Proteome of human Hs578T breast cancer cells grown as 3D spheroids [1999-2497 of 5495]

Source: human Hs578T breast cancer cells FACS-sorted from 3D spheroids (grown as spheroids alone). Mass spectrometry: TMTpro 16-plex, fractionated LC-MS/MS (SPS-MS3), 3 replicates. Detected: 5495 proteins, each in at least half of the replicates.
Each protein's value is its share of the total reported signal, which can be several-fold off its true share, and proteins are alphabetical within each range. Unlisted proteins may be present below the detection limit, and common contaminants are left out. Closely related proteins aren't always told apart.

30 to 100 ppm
gene	accession
AACS	Q86V21
AAMP	Q13685
AARSD1	Q9BTE6
ABR	Q12979
ACADS	P16219
ACAP2	Q15057
ACOT9	Q9Y305
ACP1	P24666
ACSL4	O60488
ACTA2	P62736
ACY1	Q03154
ADI1	Q9BV57
ADISSP	Q9GZN8
AFF4	Q9UHB7
AGO2	Q9UKV8
AGRN	O00468
AHCTF1	Q8WYP5
AKAP11	Q9UKA4
AKAP8	O43823
ALAD	P13716
ALDH1L2	Q3SY69
AMPH	P49418
ANKS1A	Q92625
ANP32A	P39687
AP4M1	O00189
ARAF	P10398
ARF5	P84085
ARF6	P62330
ARHGAP21	Q5T5U3
ARHGEF11	O15085
ARID4B	Q4LE39
ARL1	P40616
ARL6IP5	O75915
ARMT1	Q9H993
ARPC5L	Q9BPX5
ASCC1	Q8N9N2
ASCC2	Q9H1I8
ASMTL	O95671
ATAD2	Q6PL18
ATL3	Q6DD88
ATP2C1	P98194
ATP5F1C	P36542
ATP5F1E	P56381
ATP6V0D1	P61421
ATP6V1B1	P15313
AURKA	O14965
BANF1	O75531
BAX	Q07812
BCAR3	O75815
BICC1	Q9H694
BIRC2	Q13490
BPHL	Q86WA6
BPNT2	Q9NX62
BPTF	Q12830
BROX	Q5VW32
BTAF1	O14981
C11orf68	Q9H3H3
C11orf98	E9PRG8
C2orf49	Q9BVC5
C9orf78	Q9NZ63
CAMSAP2	Q08AD1
CASK	O14936
CASP4	P49662
CCDC12	Q8WUD4
CCDC134	Q9H6E4
CCDC86	Q9H6F5
CCDC9	Q9Y3X0
CCNK	O75909
CCZ1	P86791
CDC25C	P30307
CDC34	P49427
CDC40	O60508
CDK16	Q00536
CEP170B	Q9Y4F5
CEP41	Q9BYV8
CEP97	Q8IW35
CFAP298	P57076
CHD1L	Q86WJ1
CHMP1A	Q9HD42
CIT	O14578
CLASP2	O75122
CLSPN	Q9HAW4
CLTB	P09497
COG6	Q9Y2V7
COG7	P83436
COL5A2	P05997
COMMD3-BMI1	R4GMX3
COMMD8	Q9NX08
CORO7	P57737
CREB1	P16220
CROT	Q9UKG9
CRYBG3	Q68DQ2
CWC15	Q9P013
CWC22	Q9HCG8
CYFIP2	Q96F07
DAB2IP	Q5VWQ8
DAXX	Q9UER7
DAZAP1	Q96EP5
DCLK1	O15075
DDAH1	O94760
DDHD2	O94830
DDI2	Q5TDH0
DDX10	Q13206
DDX39A	O00148
DDX47	Q9H0S4
DIP2B	Q9P265
DIS3	Q9Y2L1
DNAAF5	Q86Y56
DNAJA1	P31689
DNAJA3	Q96EY1
DNPH1	O43598
DPYSL4	O14531
DTX3L	Q8TDB6
DUS3L	Q96G46
DYNC1LI2	O43237
ECHDC1	Q9NTX5
EEF1E1	O43324
EEF2K	O00418
EEIG1	Q5T9C2
EHMT2	Q96KQ7
EIF1AD	Q8N9N8
EIF2AK4	Q9P2K8
EIF2D	P41214
ELOB	Q15370
ELOC	Q15369
ELP1	O95163
ELP3	Q9H9T3
EMG1	Q92979
ENO2	P09104
EP300	Q09472
ERCC6L	Q2NKX8
ERGIC2	Q96RQ1
EXOC5	O00471
EXOC6B	Q9Y2D4
EXOSC5	Q9NQT4
FAM114A2	Q9NRY5
FAM120B	Q96EK7
FAM83D	Q9H4H8
FAM98A	Q8NCA5
FHOD1	Q9Y613
FLOT1	O75955
FN3KRP	Q9HA64
FNBP1	Q96RU3
FNBP4	Q8N3X1
FRYL	O94915
FSTL1	Q12841
GABARAP	O95166
GBP2	P32456
GFPT2	O94808
GLA	P06280
GLO1	Q04760
GMPPA	Q96IJ6
GMPPB	Q9Y5P6
GNAO1	P09471
GNG12	Q9UBI6
GNL1	P36915
GOLGA5	Q8TBA6
GOLPH3	Q9H4A6
GOPC	Q9HD26
GPT2	Q8TD30
GPX1	P07203
GRWD1	Q9BQ67
GTF2B	Q00403
GTF2F1	P35269
GTF3C3	Q9Y5Q9
GUK1	Q16774
H1-10	Q92522
HDAC1	Q13547
HEBP2	Q9Y5Z4
HERC4	Q5GLZ8
HIP1R	O75146
HIRIP3	Q9BW71
HMBS	P08397
HS2ST1	Q7LGA3
HSF1	Q00613
HSP90AB4P	Q58FF6
HSPA13	P48723
HSPA14	Q0VDF9
HTT	P42858
IAH1	Q2TAA2
IDH3B	O43837
IFIT1	P09914
IFT74	Q96LB3
IFT81	Q8WYA0
IGBP1	P78318
IKBIP	Q70UQ0
IMP4	Q96G21
IPO9	Q96P70
ITGA2	P17301
ITGA3	P26006
JCAD	Q9P266
KDM5C	P41229
KGD4	P82909
KIAA1671	Q9BY89
KIF3A	Q9Y496
KIF3B	O15066
KIFC1	Q9BW19
KRR1	Q13601
KRT20	P35900
LACTB	P83111
LAMA5	O15230
LAMB2	P55268
LARP4B	Q92615
LARS2	Q15031
LDLRAP1	Q5SW96
LIG3	P49916
LIMCH1	Q9UPQ0
LLGL1	Q15334
LMOD1	P29536
LRCH3	Q96II8
LSG1	Q9H089
LSM14B	Q9BX40
LZTFL1	Q9NQ48
MAD2L1	Q13257
MAGI1	Q96QZ7
MAN1B1	Q9UKM7
MAN2A1	Q16706
MAP2K3	P46734
MAP2K4	P45985
MAP4K5	Q9Y4K4
MAPK7	Q13164
MAPKAPK3	Q16644
MBD3	O95983
MCAT	Q8IVS2
MED12	Q93074
MEPCE	Q7L2J0
METAP1	P53582
METTL13	Q8N6R0
MGME1	Q9BQP7
MIA3	Q5JRA6
MICAL1	Q8TDZ2
MICAL2	O94851
MIER1	Q8N108
MIOS	Q9NXC5
MLH1	P40692
MNAT1	P51948
MOB4	Q9Y3A3
MOCS2	O96007
MOGS	Q13724
MPI	P34949
MPST	P25325
MRPL11	Q9Y3B7
MRPL19	P49406
MRPL24	Q96A35
MRPL3	P09001
MRPL37	Q9BZE1
MRPL39	Q9NYK5
MRPL45	Q9BRJ2
MRPS23	Q9Y3D9
MRPS27	Q92552
MRPS31	Q92665
MRPS9	P82933
MTA3	Q9BTC8
MTCL2	O94964
MTHFD2	P13995
MVK	Q03426
NAA25	Q14CX7
NAPRT	Q6XQN6
NAV1	Q8NEY1
NCOA3	Q9Y6Q9
NDUFA10	O95299
NEK7	Q8TDX7
NELFA	Q9H3P2
NELFCD	Q8IXH7
NFIB	O00712
NFS1	Q9Y697
NHLRC2	Q8NBF2
NIPBL	Q6KC79
NIT1	Q86X76
NMD3	Q96D46
NMT2	O60551
NOB1	Q9ULX3
NOL6	Q9H6R4
NOMO2	Q5JPE7
NOP14	P78316
NOSIP	Q9Y314
NSMCE3	Q96MG7
NT5C3A	Q9H0P0
NT5DC3	Q86UY8
NTPCR	Q9BSD7
NUB1	Q9Y5A7
NUDT16	Q96DE0
NUDT9	Q9BW91
NUP160	Q12769
NUP62	P37198
OCRL	Q01968
OSBPL11	Q9BXB4
OSBPL9	Q96SU4
OSGEP	Q9NPF4
OSTF1	Q92882
OTUD4	Q01804
OTULIN	Q96BN8
PAAF1	Q9BRP4
PAK1IP1	Q9NWT1
PALS1	Q8N3R9
PAPOLA	P51003
PARP10	Q53GL7
PBDC1	Q9BVG4
PBK	Q96KB5
PCNT	O95613
PDCD5	O14737
PDHX	O00330
PDK1	Q15118
PDLIM3	Q53GG5
PELO	Q9BRX2
PGP	A6NDG6
PHACTR4	Q8IZ21
PHF14	O94880
PHRF1	Q9P1Y6
PIPSL	A2A3N6
PKN1	Q16512
PLPBP	O94903
PNISR	Q8TF01
PNKP	Q96T60
POLD2	P49005
POLDIP3	Q9BY77
POLR1A	O95602
POLR2H	P52434
POLR3A	O14802
POLR3C	Q9BUI4
PPAN	Q9NQ55
PPIL1	Q9Y3C6
PPIP5K1	Q6PFW1
PPP1R10	Q96QC0
PPP1R9B	Q96SB3
PPP2R1B	P30154
PPP3CA	Q08209
PPP4R1	Q8TF05
PPWD1	Q96BP3
PQBP1	O60828
PRCC	Q92733
PRKCA	P17252
PRKCD	Q05655
PRKCI	P41743
PRKRA	O75569
PSMB2	P49721
PSMB8	P28062
PSMB9	P28065
PSMD10	O75832
PSMD9	O00233
PSMG1	O95456
PTBP3	O95758
PUS1	Q9Y606
PYCR1	P32322
PYCR2	Q96C36
RAB34	Q9BZG1
RAB5A	P20339
RABGGTA	Q92696
RABIF	P47224
RBBP5	Q15291
RBFOX2	O43251
RBM7	Q9Y580
RBPMS	Q93062
RCL1	Q9Y2P8
REEP5	Q00765
REL	Q04864
RNASEH2B	Q5TBB1
RNF31	Q96EP0
RNGTT	O60942
RPA3	P35244
RPL28	P46779
RPL39P5	Q59GN2
RPN1	P04843
RPN2	P04844
RPP40	O75818
RPRD1A	Q96P16
RPS26	P62854
RPS27	P42677
RPS27L	Q71UM5
RPS29	P62273
RPS6KA4	O75676
RRAGC	Q9HB90
RRAS2	P62070
RRP1	P56182
RRP7A	Q9Y3A4
RRS1	Q15050
RSRC2	Q7L4I2
RUFY2	Q8WXA3
S100A6	P06703
SACS	Q9NZJ4
SAP18	O00422
SBNO1	A3KN83
SCAMP3	O14828
SCCPDH	Q8NBX0
SEC14L2	O76054
SEC22B	O75396
SEC24B	O95487
SETDB1	Q15047
SH3PXD2B	A1X283
SHC1	P29353
SHMT1	P34896
SKIC2	Q15477
SLC12A2	P55011
SLIRP	Q9GZT3
SMAP1	Q8IYB5
SMARCA2	P51531
SMG8	Q8ND04
SNRNP27	Q8WVK2
SNRPD1	P62314
SNX30	Q5VWJ9
SPAG5	Q96R06
SPIN1	Q9Y657
SPRYD4	Q8WW59
SREK1	Q8WXA9
SRP19	P09132
SRPK1	Q96SB4
SRSF11	Q05519
STAMBP	O95630
STAT5A	P42229
STK38	Q15208
STXBP1	P61764
STXBP3	O00186
SUCLA2	Q9P2R7
SYNC	Q9H7C4
SYNJ2	O15056
TACC2	O95359
TACC3	Q9Y6A5
TANC1	Q9C0D5
TASOR	Q9UK61
TAX1BP1	Q86VP1
TAX1BP3	O14907
TBC1D17	Q9HA65
TBC1D23	Q9NUY8
TBC1D2B	Q9UPU7
TBCA	O75347
TBCC	Q15814
TBCD	Q9BTW9
TBCEL	Q5QJ74
TBK1	Q9UHD2
TCEAL4	Q96EI5
THOC2	Q8NI27
THY1	P04216
TJP3	O95049
TM9SF4	Q92544
TMED8	Q6PL24
TMED9	Q9BVK6
TMEM43	Q9BTV4
TMSB4X	P62328
TOLLIP	Q9H0E2
TOMM70	O94826
TOR1B	O14657
TP53	P04637
TRADD	Q15628
TRAPPC11	Q7Z392
TRAPPC3	O43617
TRIM21	P19474
TRRAP	Q9Y4A5
TSEN34	Q9BSV6
TSFM	P43897
TSR1	Q2NL82
TTC38	Q5R3I4
TTC4	O95801
TTC9C	Q8N5M4
TXLNG	Q9NUQ3
TXNDC17	Q9BRA2
UBA7	P41226
UBAP2	Q5T6F2
UBE2A	P49459
UBE2C	O00762
UBE2M	P61081
UBE2S	Q16763
UBE4A	Q14139
UBTD2	Q8WUN7
UEVLD	Q8IX04
UPF2	Q9HAU5
USP11	P51784
UTP20	O75691
UTP25	Q68CQ4
UTP6	Q9NYH9
VAV2	P52735
VCAN	P13611
VPS11	Q9H270
VPS13A	Q96RL7
VPS18	Q9P253
VPS26B	Q4G0F5
VPS33B	Q9H267
VPS4A	Q9UN37
VPS53	Q5VIR6
WASHC5	Q12768
WBP2	Q969T9
WDR13	A0A087X091
WDR36	Q8NI36
WDR4	P57081
WDR45	Q9Y484
WDR48	Q8TAF3
WDR74	Q6RFH5
WDR77	Q9BQA1
WTAP	Q15007
XAB2	Q9HCS7
XIAP	P98170
XRCC1	F5H8D7
YJU2	Q9BW85
YKT6	O15498
ZC3H11A	O75152
ZC3H15	Q8WU90
ZCCHC9	Q8N567
ZMAT2	Q96NC0
ZNF346	Q9UL40
ZYX	Q15942